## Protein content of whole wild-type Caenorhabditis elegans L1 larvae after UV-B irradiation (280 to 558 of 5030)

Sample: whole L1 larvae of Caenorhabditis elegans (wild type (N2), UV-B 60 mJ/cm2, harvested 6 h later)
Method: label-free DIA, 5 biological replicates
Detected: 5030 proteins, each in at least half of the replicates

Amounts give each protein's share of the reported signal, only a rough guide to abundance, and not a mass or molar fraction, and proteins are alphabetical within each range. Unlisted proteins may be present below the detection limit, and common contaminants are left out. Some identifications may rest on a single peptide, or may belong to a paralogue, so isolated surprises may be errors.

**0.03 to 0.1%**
aagr-3, Acid Alpha Glucosidase Relate [J7SA48]
abce-1, ABC transporter, class E [Q9U2K8]
abcf-2, ABC transporter, class F [G5EFG4]
acdh-3, Acyl CoA DeHydrogenase [O44549]
acdh-7, Acyl CoA DeHydrogenase [Q22781]
acdh-9, Acyl CoA DeHydrogenase [Q95YB2]
acs-14, Fatty Acid CoA Synthetase family [Q19339]
akap-1, KH domain-containing protein akap-1 [Q09285]
alg-1, Protein argonaute [G5EES3]
alh-12, ALdehyde deHydrogenase [Q7Z1Q3]
alh-5, Aldehyde dehydrogenase [O44555]
aly-3, Ref/ALY RNA export adaptor family [Q21559]
ampd-1, AMP deaminase [H2KZ18]
apb-1, AP complex subunit beta [Q9N4F3]
ard-1, Alcohol/Ribitol Dehydrogenase family [Q19102]
arl-8, ADP-ribosylation factor-like protein 8B [G5EDC6]
arp-1, Actin-Related Proteins [Q9NA98]
arrd-25, ARRestin Domain protein [Q17624]
asp-14, ASpartyl Protease [Q94271]
asp-2, ASpartyl Protease [Q86NE0]
atgp-1, Amino acid Transporter GlycoProtein subunit [Q9XVU3]
atn-1, Alpha-actinin, sarcomeric [H2L2C9]
B0238.11, HMG box domain-containing protein [O16487]
B0334.3, 2-hydroxyacyl-CoA lyase [Q17474]
B0491.5, Complex I-B14.7 [Q17512]
B0564.2, Fe2OG dioxygenase domain-containing protein [Q17527]
C01G10.8, Activator of Hsp90 ATPase AHSA1-like N-terminal domain-containing protein [Q93168]
C02D5.4, Glutathione S-transferase omega [D7SFI3]
C02G6.1, Uncharacterized protein [Q17592]
C07G3.15, T20D4.11-like domain-containing protein [A0A131MCH2]
C08F8.9, Uncharacterized protein [Q7YX96]
C12D8.1, K Homology domain-containing protein [Q17935]
C14F11.6, dTDP-4-dehydrorhamnose 3,5-epimerase [Q17993]
C16A3.5, NADH dehydrogenase [ubiquinone] 1 beta subcomplex subunit 9 [Q18036]
C17F4.7, MD-2-related lipid-recognition domain-containing protein [Q9BKP8]
C17H12.8, CUB-like domain-containing protein [O45078]
C18B2.3, Uncharacterized protein [Q18074]
C18B2.4, GRAM domain-containing protein [Q18075]
C18B2.5, G domain-containing protein [H2KYV3]
C18H7.1, VWFA domain-containing protein [Q9GZF5]
C30H7.2, Thioredoxin domain-containing protein [G5EFF8]
C31C9.2, D-3-phosphoglycerate dehydrogenase [O17626]
C32H11.4, CUB-like domain-containing protein [Q9XUH7]
C33A12.4, TFIP11 [Q18358]
C33F10.12, Phosphate carrier protein, mitochondrial [Q18390]
C34E7.4, GM2 Activator Protein family member [G5ECE7]
C49C3.4, EGF-like domain-containing protein [Q9XUF9]
C53A3.1, Uncharacterized protein [O44537]
cah-6, Carbonic AnHydrase [O02637]
cal-5, CALmodulin related genes [Q18136]
calu-1, CALUmenin (Calcium-binding protein) homolog [G5EBH7]
catp-4, Sodium/potassium-transporting ATPase subunit alpha [G5EFV6]
cbs-1, Cystathionine beta-synthase cbs-1 [G5EFH8]
cct-6, T-complex protein 1 subunit zeta [P46550]
cdd-1, Cytidine deaminase [Q22922]
CELE_F11G11.13, arginine kinase [P91251]
CELE_F16B12.6, AAA domain-containing protein [Q93520]
CELE_F20A1.1, Secreted protein [Q19615]
CELE_F20D6.11, Rieske domain-containing protein [Q19655]
CELE_F20G2.2, DeHydrogenases, Short chain [Q93545]
CELE_F25E5.2, Uncharacterized protein [O76655]
CELE_F28B4.3, C-type LECtin [Q19853]
CELE_F29C4.2, Mitochondrial cytochrome c oxidase subunit VIc/VIIs domain-containing protein [O76367]
CELE_F31D4.9, NADH dehydrogenase [ubiquinone] 1 alpha subcomplex subunit 1 [Q9U3H4]
CELE_F33D11.10, RNA helicase [O44781]
CELE_F36A2.7, Cytochrome c oxidase subunit 4 [P90860]
CELE_F37C12.3, Acyl carrier protein [Q20122]
CELE_F38E9.5, Twinfilin [Q20173]
CELE_F40A3.3, Phosphatidylethanolamine-binding protein [A0A0K3ASH2]
CELE_F42A10.5, Protein CDV3 homolog [Q20310]
CELE_F42C5.9, PH domain-containing protein [Q20329]
CELE_F44E5.1, ATP synthase subunit e, mitochondrial [Q9XU97]
CELE_F44E7.4, Insulin-degrading enzyme [O16249]
CELE_F45D11.14, AAA domain-containing protein [Q9N5T2]
CELE_F45H10.3, NADH dehydrogenase [ubiquinone] 1 alpha subcomplex subunit 7 [O02267]
CELE_F49C12.12, Ribonuclease kappa [Q20589]
CELE_F53F4.13, Minor capsid protein [Q20724]
CELE_F54B8.4, Small, acid-soluble spore protein gamma-type [H9G342]
CELE_F54E2.1, CUB_2 domain-containing protein [Q9TXK1]
CELE_F55H12.4, DB domain-containing protein [P90889]
CELE_F56A8.3, Disease resistance R13L4/SHOC-2-like LRR domain-containing protein [Q95ZS5]
CELE_F56F11.4, AAA+ ATPase domain-containing protein [Q8MXF1]
CELE_F57F5.1, Peptidase C1A papain C-terminal domain-containing protein [Q20950]
CELE_F59C6.5, NADH dehydrogenase [ubiquinone] 1 beta subcomplex subunit 10 [Q93831]
CELE_K03E5.2, CaLponIn-liKe proteins [H2KZW0]
CELE_K06G5.1, Uncharacterized protein [Q5WRM0]
CELE_K07E3.4, formate--tetrahydrofolate ligase [Q21284]
CELE_K10C2.1, Carboxypeptidase [Q94269]
CELE_K12C11.1, Xaa-Pro dipeptidase [O44995]
CELE_LLC1.2, DUF19 domain-containing protein [O17954]
CELE_M153.1, Pyrroline-5-carboxylate reductase [Q21544]
CELE_R02D3.1, Saccharopine dehydrogenase [O44503]
CELE_R05F9.6, phosphoglucomutase (alpha-D-glucose-1,6-bisphosphate-dependent) [Q21742]
CELE_R05H5.3, protein-disulfide reductase [Q21763]
CELE_R06C1.4, RRM domain-containing protein [O62337]
CELE_R102.2, DUF4440 domain-containing protein [Q21888]
CELE_R151.2, ribose-phosphate diphosphokinase [Q21994]
CELE_T01D3.6, IgGFc-binding protein-like [G5EDT4]
CELE_T02D1.8, DUF4440 domain-containing protein [G5ECA7]
CELE_T02G5.7, Acetyl-CoA C-acetyltransferase [Q22101]
CELE_T02H6.11, Cytochrome b-c1 complex subunit 7 [Q9N5E4]
CELE_T06E4.8, Intrinsically Disordered Protein, class C [Q22262]
CELE_T08H10.1, NADP-dependent oxidoreductase domain-containing protein [Q22352]
CELE_T09B4.8, Alanine--glyoxylate aminotransferase 2, mitochondrial [O02158]
CELE_T12D8.5, Secreted protein [O45783]
CELE_T13H5.4, Matrin-type domain-containing protein [Q22469]
CELE_T20D3.2, DUF19 domain-containing protein [O01254]
CELE_T25C12.3, C-type LECtin [G5ECR0]
CELE_T28F4.5, Mammalian cell Death Associated Protein related [Q22850]
CELE_W10C8.5, arginine kinase [O45011]
CELE_Y14H12B.1, C2H2-type domain-containing protein [H2L064]
CELE_Y42H9AR.1, PDZ GRASP-type domain-containing protein [Q9N3Y1]
CELE_Y43F4A.4, 2-oxoisovalerate dehydrogenase subunit alpha [O45930]
CELE_Y43F4B.5, Phosphoglucomutase-2 [O45934]
CELE_Y43F8B.1, MIF4G domain-containing protein [D9PTN8]
CELE_Y51F10.4, Amino acid transporter transmembrane domain-containing protein [B5D5N6]
CELE_Y54E5A.5, Polysaccharide biosynthesis domain-containing protein [Q9XWK2]
CELE_Y55F3AM.13, FH2 domain-containing protein [Q9N362]
CELE_Y56A3A.19, Acyl carrier protein [Q9U241]
CELE_Y60A3A.9, GOLD domain-containing protein [Q9U1Z4]
CELE_Y63D3A.7, NADH dehydrogenase [ubiquinone] 1 alpha subcomplex subunit 2 [Q9XWG2]
CELE_Y69E1A.5, Phosphatidylethanolamine-binding protein [Q9XW37]
CELE_Y71G10AL.1, RRM domain-containing protein [G4SPY0]
CELE_Y75B8A.13, LOW QUALITY PROTEIN: titin [Q9XW69]
CELE_Y87G2A.19, LITAF domain-containing protein [Q56VY4]
CELE_ZK1055.7, Protein F37C4.5 [O76449]
CELE_ZK1307.8, Glucosidase 2 subunit beta [G5EC87]
CELE_ZK1321.4, PDZ domain-containing protein [G5EDL9]
CELE_ZK484.3, Histone H1 [O44895]
CELE_ZK6.11, CUB_2 domain-containing protein [H2L0Q1]
CELE_ZK622.4, LIM zinc-binding domain-containing protein [Q95PW6]
CELE_ZK829.7, Enoyl reductase (ER) domain-containing protein [Q23624]
cisd-1, CDGSH Iron Sulfur Domain protein homolog [A7LPG5]
cisd-3.2, CDGSH Iron Sulfur Domain protein homolog [Q9BKQ9]
clec-50, C-type LECtin [Q9XUL7]
clec-67, C-type LECtin [Q8ITX4]
clic-1, Clathrin light chain [P90961]
copa-1, Coatomer subunit alpha [Q9N4H7]
copb-1, Coatomer subunit beta [Q9TYL9]
copg-1, Probable coatomer subunit gamma [Q22498]
crn-2, Cell death-related nuclease 2 [G5EG18]
cth-2, Putative cystathionine gamma-lyase 2 [P55216]
ctl-1, Catalase-2 [O61235]
cuc-1, CU (Copper) Chaperonin [G5EE41]
cyc-1, CYtochrome C [Q18853]
dct-16, DAF-16/FOXO Controlled, germline Tumor affecting [Q9XX57]
ddx-17, DEAD boX helicase homolog [Q9XUW5]
dhs-12, DeHydrogenases, Short chain [G5EG13]
dig-1, Mesocentin [Q09165]
dlst-1, DihydroLipoamide S-SuccinylTransferase [O45148]
dnj-12, DNaJ domain (Prokaryotic heat shock protein) [O45502]
dnj-29, DNaJ domain (Prokaryotic heat shock protein) [Q9U1V9]
dod-19, Downstream Of DAF-16 (Regulated by DAF-16) [O61874]
dpt-1, Dipeptidyl peptidase 3 [Q9U3K7]
drr-2, Dietary Restriction Response (WT but not eat-2 lifespan increased) [O45781]
ears-1, Glutamyl(E) Amino-acyl tRNA Synthetase [Q23315]
ebp-1, Microtubule End Binding Protein [Q9GRZ1]
ech-1.2, Enoyl-CoA Hydratase [Q9BIC3]
ech-5, Enoyl-CoA Hydratase [O45106]
eftu-2, Elongation Factor TU family [Q23463]
egl-30, Guanine nucleotide-binding protein subunit alpha [Q8T3G5]
egl-4, cGMP-dependent protein kinase [U4PEQ9]
eif-2alpha, Eukaryotic Initiation Factor [Q9BKU3]
eif-2gamma, Eukaryotic Initiation Factor [Q95XR0]
eif-3.l, Eukaryotic translation initiation factor 3 subunit L [A0A1N7SYP6]
exos-8, EXOSome (Multiexonuclease complex) component [Q95QG7]
F08B12.4, Uncharacterized protein F08B12.4 [Q19191]
fah-1, Fumarylacetoacetase [Q94272]
fln-2, FiLamiN (Actin binding protein) homolog [A0A0K3AYI1]
gcsh-2, Glycine cleavage system H protein [Q20634]
gcst-1, Aminomethyltransferase [Q22968]
gpa-16, Guanine nucleotide-binding protein alpha-16 subunit [Q9N2V6]
gst-10, Glutathione S-transferase P 10 [Q9N4X8]
gst-12, Glutathione S-Transferase [Q93695]
gst-20, Glutathione S-Transferase [G5EC71]
gst-35, Glutathione S-Transferase [Q8T7Z3]
gst-38, Glutathione S-Transferase [O45451]
his-11/his-4, Histone H2B 1 [P04255]
hrpf-1, HnRNP F homolog [H2KZN0]
hsp-43, Heat Shock Protein [B0M0L8]
hxk-3, Phosphotransferase [Q9N4A5]
idhg-1, Isocitrate dehydrogenase [Q20049]
ifg-1, Initiation Factor 4G (eIF4G) family [B5BM23]
inos-1, INOsitol-3-phosphate Synthase [G5ED01]
irg-7, Protein irg-7 [A0A131MBU3]
ivd-1, IsoValeryl-CoA Dehydrogenase [G5EEH6]
kdp-1, KASH (Klarsicht/ANC-1/Syne Homology) Domain Protein [Q95PZ1]
lec-10, Galectin [G5EBV4]
let-767, Very-long-chain 3-oxooacyl-coA reductase let-767 [Q09517]
let-805, Myotactin form B [Q9UB28]
lfi-1, Lin-5 (Five) Interacting protein [H2L0I2]
lin-40, DIOX_N domain-containing protein [O61907]
lpd-5, LiPid Depleted [Q9N4L8]
lsm-3, LSM Sm-like protein [Q9U1W8]
lsm-7, LSM Sm-like protein [Q23543]
lys-8, LYSozyme [Q09975]
maoc-1, MAO-C-like dehydratase domain [Q19058]
maph-1.1, Microtubule-associated protein homolog maph-1.1 [P91859]
maph-1.3, Microtubule-Associated Protein Homolog [Q18494]
mars-1, Methionine--tRNA ligase, cytoplasmic [Q20970]
mask-1, Ankyrin repeat and KH domain-containing protein mask-1 [Q21920]
mca-3, Calcium-transporting ATPase [Q95XP6]
mccc-1, MethylCrotonoyl-Coenzyme A Carboxylase (Alpha) [O45430]
mce-1, Methylmalonyl-CoA Epimerase [G5EEG4]
men-1, Malic enzyme [Q9U296]
mrpl-12, Mitochondrial Ribosomal Protein, Large [O18180]
mrps-34, Mitochondrial Ribosomal Protein, Small [Q21601]
mtch-1, MiTochondrial Carrier Homolog [H2KYJ5]
mvk-1, MeValonate Kinase [Q9N4Z7]
myo-6, MYOsin heavy chain structural genes [O62244]
ncx-2, Na/Ca eXchangers [H2KYP2]
nduf-5, NADH Ubiquinone oxidoreductase Fe-S protein [Q9N3D9]
nex-2, Annexin [Q7JMT5]
nid-1, NIDogen (Basement membrane protein) [Q93791]
nkb-3, Probable sodium/potassium-transporting ATPase subunit beta-3 [Q9XUY5]
nlp-26, Neuropeptide-Like Protein [Q9XWN4]
nmt-1, Probable glycylpeptide N-tetradecanoyltransferase [P46548]
nono-1, NONO (Conserved nuclear protein, aka PSF) homolog [B3GWA1]
npp-2, Nuclear Pore complex Protein [Q22078]
npp-21, Nuclear Pore complex Protein [Q5WRT8]
nsun-1, 26S rRNA (cytosine-C(5))-methyltransferase nsun-1 [Q9TYV5]
nuo-1, NADH Ubiquinone Oxidoreductase [Q17880]
nuo-2, NADH Ubiquinone Oxidoreductase [Q86NC2]
nuo-4, NADH dehydrogenase [ubiquinone] 1 alpha subcomplex subunit 10, mitochondrial [Q21233]
pabp-2, PolyA Binding Protein (Nuclear) [Q93233]
pgl-1, Guanyl-specific ribonuclease pgl-1 [Q9TZQ3]
phat-5, PHAryngeal gland Toxin-related [O16420]
pmt-2, Phosphoethanolamine N-methyltransferase 2 [Q22993]
pqn-52, Prion-like-(Q/N-rich)-domain-bearing protein [G4SL51]
pqn-59, Prion-like (glutamine/asparagine-rich) domain bearing protein pqn-59 [O61708]
qars-1, Probable glutamine--tRNA ligase [O62431]
qdpr-1, Quinoid DihydroPteridine Reductase [Q9XVJ3]
rab-3, Ras-related protein Rab-3 [Q94986]
rab-5, RAB family [P91857]
ret-1, Reticulon-like protein [G5ECZ2]
rmd-2, Regulator of Microtubule Dynamics [P90762]
rme-1, Receptor Mediated Endocytosis [G5ECC3]
rnp-3, RNP (RRM RNA binding domain) containing [Q21323]
rpl-11.1, Large ribosomal subunit protein uL5A [Q94300]
rpn-13, Proteasomal ubiquitin receptor ADRM1 homolog [Q09289]
rpn-5, Proteasome Regulatory Particle, Non-ATPase-like [Q19324]
rpn-8, Proteasome Regulatory Particle, Non-ATPase-like [O61792]
rps-29, Ribosomal Protein, Small subunit [P90983]
rpt-1, 26S proteasome regulatory subunit 7 [Q18787]
sax-7, Sensory AXon guidance [Q18100]
sdz-24, SKN-1 Dependent Zygotic transcript [O16689]
sec-23, Yeast SEC homolog [Q9U2Z1]
skr-3, Skp1-related protein [G5EE67]
snx-3, Sorting NeXin [Q9XW41]
spp-17, SaPosin-like Protein family [Q8WSN3]
spp-3, SaPosin-like Protein family [Q22336]
sucl-1, Succinate--CoA ligase [ADP/GDP-forming] subunit alpha, mitochondrial [P53596]
sucl-2, Succinate--CoA ligase [O02642]
swsn-1, SWI/SNF nucleosome remodeling complex component [H8ESF3]
swsn-6, SWI/SNF nucleosome remodeling complex component [Q9N4N4]
tag-18, Uncharacterized protein [Q22508]
tcc-1, Transmembrane and Coiled-Coil protein [Q9GRZ9]
tln-1, FERM domain-containing protein [G5EGK1]
tnt-4, TropoNin T [K8ERV5]
ttr-20, TransThyretin-Related family domain [Q20089]
ttr-26, TransThyretin-Related family domain [Q9XXR5]
ttr-31, TransThyretin-Related family domain [Q93805]
ttr-45, TransThyretin-Related family domain [Q2EEM8]
ttr-48, TransThyretin-Related family domain [Q23378]
ttr-8, TransThyretin-Related family domain [Q95Y93]
uaf-2, U2AF splicing factor [Q9U2U0]
ubc-18, Ubiquitin-conjugating enzyme E2 ubc-18 [Q21633]
ucr-11, Ubiquinol-Cytochrome c oxidoReductase complex [Q8MXI1]
ucr-2.1, Ubiquinol-Cytochrome c oxidoReductase complex [G5ED31]
unc-115, Actin-binding lim zn-finger protein limatin involved in axon guidance [Q19240]
unc-43, Calcium/calmodulin-dependent protein kinase type II [O62305]
unc-44, Trans-sialidase [Q17489]
unc-52, Uncharacterized protein [G5EEI5]
unc-89, Muscle M-line assembly protein unc-89 [O01761]
upb-1, UreidoPropionase Beta [Q19437]
usp-5, Ubiquitinyl hydrolase 1 [P91502]
vha-19, V-type proton ATPase subunit S1 [Q9TYW1]
vpr-1, Major sperm protein [O44782]
ztf-7, Zinc finger protein ztf-7 [Q20448]